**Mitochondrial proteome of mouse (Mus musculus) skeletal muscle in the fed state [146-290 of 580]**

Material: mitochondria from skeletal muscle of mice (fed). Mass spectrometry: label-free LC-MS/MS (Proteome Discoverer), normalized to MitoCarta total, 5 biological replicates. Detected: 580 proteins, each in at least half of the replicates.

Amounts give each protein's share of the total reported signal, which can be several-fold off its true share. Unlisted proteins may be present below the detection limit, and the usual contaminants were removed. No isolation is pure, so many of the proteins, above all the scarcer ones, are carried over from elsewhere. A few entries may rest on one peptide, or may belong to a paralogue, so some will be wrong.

Vwa8 (von Willebrand factor A domain-containing protein 8) [Q8CC88]: 0.077%, usual location: mitochondrion; Dbt (Lipoamide acyltransferase component of branched-chain alpha-keto acid dehydrogenase complex, mitochondrial) [P53395]: 0.076%, usual location: mitochondrion; Ndufb5 (NADH dehydrogenase [ubiquinone] 1 beta subcomplex subunit 5, mitochondrial) [Q9CQH3]: 0.076%, usual location: mitochondrion; Clybl (Citramalyl-CoA lyase, mitochondrial) [Q8R4N0]: 0.075%, usual location: mitochondrion; Atp5mj (ATP synthase F(0) complex subunit j, mitochondrial) [P56379]: 0.075%, usual location: mitochondrion; Atp5mk (ATP synthase F(0) complex subunit k, mitochondrial) [Q78IK2]: 0.072%, usual location: mitochondrion; Fech (Ferrochelatase, mitochondrial) [P22315]: 0.071%, usual location: mitochondrion; Trap1 (Heat shock protein 75 kDa, mitochondrial) [Q9CQN1]: 0.07%, usual location: mitochondrion; Coq6 (Ubiquinone biosynthesis monooxygenase COQ6, mitochondrial) [Q8R1S0]: 0.069%, usual location: mitochondrion and Golgi; Opa1 (Dynamin-like GTPase OPA1, mitochondrial) [P58281]: 0.064%, usual location: mitochondrion; Mccc1 (Methylcrotonoyl-CoA carboxylase subunit alpha, mitochondrial) [Q99MR8]: 0.064%, usual location: mitochondrion; Pdp1 ([Pyruvate dehydrogenase [acetyl-transferring]]-phosphatase 1, mitochondrial) [Q3UV70]: 0.063%, usual location: mitochondrion; Kgd4 (Alpha-ketoglutarate dehydrogenase component 4) [Q9CQX8]: 0.063%, usual location: mitochondrion; Pdk2 ([Pyruvate dehydrogenase (acetyl-transferring)] kinase isozyme 2, mitochondrial) [Q9JK42]: 0.061%, usual location: mitochondrion; Mtch2 (Mitochondrial carrier homolog 2) [Q791V5]: 0.058%, usual location: mitochondrion; Iars2 (Isoleucine--tRNA ligase, mitochondrial) [Q8BIJ6]: 0.057%, usual location: mitochondrion; Mpc2 (Mitochondrial pyruvate carrier 2) [Q9D023]: 0.056%, usual location: mitochondrion; Letm1 (Mitochondrial proton/calcium exchanger protein) [Q9Z2I0]: 0.056%, usual location: mitochondrion; Mccc2 (Methylcrotonoyl-CoA carboxylase beta chain, mitochondrial) [Q3ULD5]: 0.055%, usual location: mitochondrion.
Ptges2 (Prostaglandin E synthase 2) [Q8BWM0]: 0.055%, usual location: Golgi and nucleus; Ech1 (Delta(3,5)-Delta(2,4)-dienoyl-CoA isomerase, mitochondrial) [O35459]: 0.055%, usual location: mitochondrion and peroxisome; Afg3l2 (Mitochondrial inner membrane m-AAA protease component AFG3L2) [Q8JZQ2]: 0.051%, usual location: mitochondrion; Ndufa11 (NADH dehydrogenase [ubiquinone] 1 alpha subcomplex subunit 11) [Q9D8B4]: 0.051%, usual location: mitochondrion; Abhd11 (sn-1-specific diacylglycerol lipase ABHD11) [Q8K4F5]: 0.049%, usual location: mitochondrion; Gfm1 (Elongation factor G, mitochondrial) [Q8K0D5]: 0.047%, usual location: mitochondrion; Fundc2 (FUN14 domain-containing protein 2) [Q9D6K8]: 0.047%, usual location: mitochondrion and nucleus; Apool (MICOS complex subunit Mic27) [Q78IK4]: 0.047%, usual location: mitochondrion; Ndufab1 (Acyl carrier protein, mitochondrial) [Q9CR21]: 0.047%, usual location: mitochondrion; Acad9 (Complex I assembly factor ACAD9, mitochondrial) [Q8JZN5]: 0.046%, usual location: mitochondrion; Hk2 (Hexokinase-2) [O08528]: 0.045%, usual location: mitochondrion and cytoplasm; Acadsb (Short/branched chain specific acyl-CoA dehydrogenase, mitochondrial) [Q9DBL1]: 0.045%, usual location: mitochondrion; Clpp (ATP-dependent Clp protease proteolytic subunit, mitochondrial) [O88696]: 0.044%, usual location: mitochondrion; Hsd17b8 ((3R)-3-hydroxyacyl-CoA dehydrogenase) [P50171]: 0.043%, usual location: mitochondrion; Taco1 (Translational activator of cytochrome c oxidase 1) [Q8K0Z7]: 0.043%, usual location: mitochondrion; Slc25a20 (Mitochondrial carnitine/acylcarnitine carrier protein) [Q9Z2Z6]: 0.043%, usual location: mitochondrion; Suclg2 (Succinate--CoA ligase [GDP-forming] subunit beta, mitochondrial) [Q9Z2I8]: 0.042%, usual location: mitochondrion; Dhrs4 (Dehydrogenase/reductase SDR family member 4) [Q99LB2]: 0.041%, usual location: peroxisome; Mmut (Methylmalonyl-CoA mutase, mitochondrial) [P16332]: 0.041%, usual location: mitochondrion and cytoplasm.
Fdx1 (Adrenodoxin, mitochondrial) [P46656]: 0.041%, usual location: mitochondrion; Ak2 (Adenylate kinase 2, mitochondrial) [Q9WTP6]: 0.04%, usual location: mitochondrion; Acot2 (Acyl-coenzyme A thioesterase 2, mitochondrial) [Q9QYR9]: 0.04%, usual location: mitochondrion; Me3 (NADP-dependent malic enzyme, mitochondrial) [Q8BMF3]: 0.04%, usual location: mitochondrion; Acad10 (Acyl-CoA dehydrogenase family member 10) [Q8K370]: 0.04%; Apoo (MICOS complex subunit Mic26) [Q9DCZ4]: 0.039%, usual location: mitochondrion and endoplasmic reticulum; Coq7 (NADPH-dependent 3-demethoxyubiquinone 3-hydroxylase, mitochondrial) [P97478]: 0.039%, usual location: mitochondrion; Ndufa3 (NADH dehydrogenase [ubiquinone] 1 alpha subcomplex subunit 3) [Q9CQ91]: 0.037%, usual location: mitochondrion; C1qbp (Complement component 1 Q subcomponent-binding protein, mitochondrial) [O35658]: 0.037%, usual location: mitochondrion and nucleus; Ndufb6 (NADH dehydrogenase [ubiquinone] 1 beta subcomplex subunit 6) [Q3UIU2]: 0.037%, usual location: mitochondrion; Macrod1 (ADP-ribose glycohydrolase MACROD1) [Q922B1]: 0.037%, usual location: nucleus; Bphl (Serine hydrolase BPHL) [Q8R164]: 0.037%, usual location: mitochondrion; Lap3 (Cytosol aminopeptidase) [Q9CPY7]: 0.036%, usual location: cytoplasm; Mpst (3-mercaptopyruvate sulfurtransferase) [Q99J99]: 0.036%, usual location: cytoplasm and mitochondrion; Mpc1 (Mitochondrial pyruvate carrier 1) [P63030]: 0.036%, usual location: mitochondrion; Pmpcb (Mitochondrial-processing peptidase subunit beta) [Q9CXT8]: 0.035%, usual location: mitochondrion; Coq5 (2-methoxy-6-polyprenyl-1,4-benzoquinol methylase, mitochondrial) [Q9CXI0]: 0.035%, usual location: mitochondrion; Ndufb2 (NADH dehydrogenase [ubiquinone] 1 beta subcomplex subunit 2, mitochondrial) [Q9CPU2]: 0.034%, usual location: mitochondrion; Cox7c (Cytochrome c oxidase subunit 7C, mitochondrial) [P17665]: 0.034%, usual location: mitochondrion.
Auh (Methylglutaconyl-CoA hydratase, mitochondrial) [Q9JLZ3]: 0.034%, usual location: mitochondrion; Coq3 (Ubiquinone biosynthesis O-methyltransferase, mitochondrial) [Q8BMS4]: 0.034%, usual location: mitochondrion; Sdr39u1 (Epimerase family protein SDR39U1) [Q5M8N4]: 0.034%; Rtn4ip1 (NAD(P)H oxidoreductase RTN4IP1, mitochondrial) [Q924D0]: 0.033%, usual location: mitochondrion; Mrpl2 (Large ribosomal subunit protein uL2m) [Q9D773]: 0.033%, usual location: mitochondrion; Mecr (Enoyl-[acyl-carrier-protein] reductase, mitochondrial) [Q9DCS3]: 0.032%, usual location: mitochondrion; Fahd2a (Oxaloacetate tautomerase Fahd2a, mitochondrial) [Q3TC72]: 0.032%, usual location: mitochondrion; Pitrm1 (Presequence protease, mitochondrial) [Q8K411]: 0.031%, usual location: mitochondrion; Pmpca (Mitochondrial-processing peptidase subunit alpha) [Q9DC61]: 0.031%, usual location: mitochondrion; Cbr4 (3-oxoacyl-[acyl-carrier-protein] reductase) [Q91VT4]: 0.031%, usual location: mitochondrion; Grpel1 (GrpE protein homolog 1, mitochondrial) [Q99LP6]: 0.031%, usual location: mitochondrion; L2hgdh (L-2-hydroxyglutarate dehydrogenase, mitochondrial) [Q91YP0]: 0.03%, usual location: mitochondrion; Suox (Sulfite oxidase, mitochondrial) [Q8R086]: 0.03%, usual location: mitochondrion; Eci2 (Enoyl-CoA delta isomerase 2) [Q9WUR2]: 0.03%, usual location: mitochondrion and peroxisome; Cyb5r1 (NADH-cytochrome b5 reductase 1) [Q9DB73]: 0.03%, usual location: membrane; Ak3 (GTP:AMP phosphotransferase AK3, mitochondrial) [Q9WTP7]: 0.029%, usual location: mitochondrion; Micos13 (MICOS complex subunit MIC13) [Q8R404]: 0.029%, usual location: mitochondrion; Timm44 (Mitochondrial import inner membrane translocase subunit TIM44) [O35857]: 0.028%, usual location: mitochondrion; Dnaja3 (DnaJ homolog subfamily A member 3, mitochondrial) [Q99M87]: 0.027%, usual location: mitochondrion and cytoplasm.
Pdk4 ([Pyruvate dehydrogenase (acetyl-transferring)] kinase isozyme 4, mitochondrial) [O70571]: 0.026%, usual location: mitochondrion; Rmdn1 (Regulator of microtubule dynamics protein 1) [Q9DCV4]: 0.025%, usual location: cytoplasm and cytoskeleton; Hsdl2 (Hydroxysteroid dehydrogenase-like protein 2) [Q2TPA8]: 0.025%, usual location: peroxisome and mitochondrion; Gcdh (Glutaryl-CoA dehydrogenase, mitochondrial) [Q60759]: 0.025%, usual location: mitochondrion; Endog (Endonuclease G, mitochondrial) [O08600]: 0.025%, usual location: mitochondrion; Tst (Thiosulfate sulfurtransferase) [P52196]: 0.024%, usual location: mitochondrion; Gapdh (Glyceraldehyde-3-phosphate dehydrogenase) [P16858]: 0.024%, usual location: cytoplasm and cytosol; Sqor (Sulfide:quinone oxidoreductase, mitochondrial) [Q9R112]: 0.024%, usual location: mitochondrion; Nt5dc3 (5'-nucleotidase domain-containing protein 3) [Q3UHB1]: 0.024%; Abcb7 (Iron-sulfur clusters transporter ABCB7, mitochondrial) [Q61102]: 0.023%, usual location: mitochondrion; Cisd3 (CDGSH iron-sulfur domain-containing protein 3, mitochondrial) [B1AR13]: 0.023%, usual location: mitochondrion; Maob (Amine oxidase [flavin-containing] B) [Q8BW75]: 0.023%, usual location: mitochondrion; Fahd1 (Oxaloacetate tautomerase FAHD1, mitochondrial) [Q8R0F8]: 0.022%, usual location: mitochondrion and cytoplasm; Ppa2 (Inorganic pyrophosphatase 2, mitochondrial) [Q91VM9]: 0.022%, usual location: mitochondrion; Timm13 (Mitochondrial import inner membrane translocase subunit Tim13) [P62075]: 0.022%, usual location: mitochondrion; Mrpl12 (Large ribosomal subunit protein bL12m) [Q9DB15]: 0.022%, usual location: mitochondrion; Hint2 (Adenosine 5'-monophosphoramidase HINT2) [Q9D0S9]: 0.022%, usual location: mitochondrion; Nfs1 (Cysteine desulfurase) [Q9Z1J3]: 0.022%, usual location: mitochondrion; Dglucy (D-glutamate cyclase, mitochondrial) [Q8BH86]: 0.022%, usual location: mitochondrion.
Atad3a (ATPase family AAA domain-containing protein 3A) [Q925I1]: 0.021%, usual location: mitochondrion; Bckdha (2-oxoisovalerate dehydrogenase subunit alpha, mitochondrial) [P50136]: 0.021%, usual location: mitochondrion; Ssbp1 (Single-stranded DNA-binding protein, mitochondrial) [Q9CYR0]: 0.021%, usual location: mitochondrion; Tsfm (Elongation factor Ts, mitochondrial) [Q9CZR8]: 0.021%, usual location: mitochondrion; Ldhd (Probable D-lactate dehydrogenase, mitochondrial) [Q7TNG8]: 0.021%, usual location: mitochondrion; Ethe1 (Persulfide dioxygenase ETHE1, mitochondrial) [Q9DCM0]: 0.021%, usual location: cytoplasm and nucleus; P4hb (Protein disulfide-isomerase) [P09103]: 0.021%, usual location: endoplasmic reticulum and melanosome; Gfm2 (Ribosome-releasing factor 2, mitochondrial) [Q8R2Q4]: 0.021%, usual location: mitochondrion; Sdhc (Succinate dehydrogenase cytochrome b560 subunit, mitochondrial) [Q9CZB0]: 0.021%, usual location: mitochondrion; Slirp (SRA stem-loop-interacting RNA-binding protein, mitochondrial) [Q9D8T7]: 0.02%, usual location: mitochondrion and nucleus; Slc25a5 (ADP/ATP translocase 2) [P51881]: 0.02%, usual location: mitochondrion and membrane; Iba57 (Iron-sulfur cluster assembly factor IBA57, mitochondrial) [Q8CAK1]: 0.02%, usual location: mitochondrion; Shmt2 (Serine hydroxymethyltransferase, mitochondrial) [Q9CZN7]: 0.02%, usual location: mitochondrion and cytoplasm; Spryd4 (SPRY domain-containing protein 4) [Q91WK1]: 0.02%; Timm9 (Mitochondrial import inner membrane translocase subunit Tim9) [Q9WV98]: 0.019%, usual location: mitochondrion; Chchd2 (Coiled-coil-helix-coiled-coil-helix domain-containing protein 2) [Q9D1L0]: 0.019%, usual location: nucleus and mitochondrion; Hmgcl (Hydroxymethylglutaryl-CoA lyase, mitochondrial) [P38060]: 0.019%, usual location: mitochondrion and peroxisome; Acot9 (Acyl-coenzyme A thioesterase 9, mitochondrial) [Q9R0X4]: 0.018%, usual location: mitochondrion; Mgst3 (Glutathione S-transferase 3, mitochondrial) [Q9CPU4]: 0.018%, usual location: mitochondrion.
Tfam (Transcription factor A, mitochondrial) [P40630]: 0.017%, usual location: mitochondrion and nucleus; Mrpl41 (Large ribosomal subunit protein mL41) [Q9CQN7]: 0.017%, usual location: mitochondrion; Uqcr11 (Cytochrome b-c1 complex subunit 10) [Q9CPX8]: 0.016%, usual location: mitochondrion; Txnrd2 (Thioredoxin reductase 2, mitochondrial) [Q9JLT4]: 0.016%, usual location: mitochondrion; Acp6 (Lysophosphatidic acid phosphatase type 6) [Q8BP40]: 0.016%, usual location: mitochondrion; Naxd (ATP-dependent (S)-NAD(P)H-hydrate dehydratase) [Q9CZ42]: 0.016%, usual location: mitochondrion; Fam162a (Protein FAM162A) [Q9D6U8]: 0.016%, usual location: mitochondrion; Gstk1 (Glutathione S-transferase kappa 1) [Q9DCM2]: 0.016%, usual location: mitochondrion; Nubpl (Iron-sulfur cluster transfer protein NUBPL) [Q9CWD8]: 0.016%, usual location: mitochondrion; Acss1 (Acetyl-coenzyme A synthetase 2-like, mitochondrial) [Q99NB1]: 0.016%, usual location: mitochondrion; Txn2 (Thioredoxin, mitochondrial) [P97493]: 0.016%, usual location: mitochondrion; Afg1l (AFG1-like ATPase) [Q3V384]: 0.016%, usual location: mitochondrion; Glrx5 (Glutaredoxin-related protein 5, mitochondrial) [Q80Y14]: 0.015%, usual location: mitochondrion; Aldh5a1 (Succinate-semialdehyde dehydrogenase, mitochondrial) [Q8BWF0]: 0.015%, usual location: mitochondrion; Mtnd5 (NADH-ubiquinone oxidoreductase chain 5) [P03921]: 0.015%, usual location: mitochondrion; Cbr2 (Carbonyl reductase [NADPH] 2) [P08074]: 0.015%, usual location: mitochondrion; Mtarc2 (Mitochondrial amidoxime reducing component 2) [Q922Q1]: 0.014%, usual location: mitochondrion and peroxisome; Tpi1 (Triosephosphate isomerase) [P17751]: 0.014%, usual location: cytoplasm; Mcee (Methylmalonyl-CoA epimerase, mitochondrial) [Q9D1I5]: 0.014%, usual location: mitochondrion.
Mrpl11 (Large ribosomal subunit protein uL11m) [Q9CQF0]: 0.014%, usual location: mitochondrion; Oxsm (3-oxoacyl-[acyl-carrier-protein] synthase, mitochondrial) [Q9D404]: 0.014%, usual location: mitochondrion; Dnajc11 (DnaJ homolog subfamily C member 11) [Q5U458]: 0.014%, usual location: mitochondrion; Ptgr3 (Prostaglandin reductase-3) [Q8BGC4]: 0.014%, usual location: peroxisome; Mmab (Corrinoid adenosyltransferase MMAB) [Q9D273]: 0.014%, usual location: mitochondrion; Iscu (Iron-sulfur cluster assembly enzyme ISCU) [Q9D7P6]: 0.014%, usual location: mitochondrion; Naxe (NAD(P)H-hydrate epimerase) [Q8K4Z3]: 0.013%, usual location: mitochondrion and secreted; Abcb8 (Mitochondrial potassium channel ATP-binding subunit) [Q9CXJ4]: 0.013%, usual location: mitochondrion; Nlrx1 (NLR family member X1) [Q3TL44]: 0.013%, usual location: mitochondrion; Bckdk (Branched-chain alpha-ketoacid dehydrogenase kinase) [O55028]: 0.013%, usual location: mitochondrion; Nit2 (Omega-amidase NIT2) [Q9JHW2]: 0.013%, usual location: cytoplasm; Pptc7 (Protein phosphatase PTC7 homolog) [Q6NVE9]: 0.012%, usual location: mitochondrion.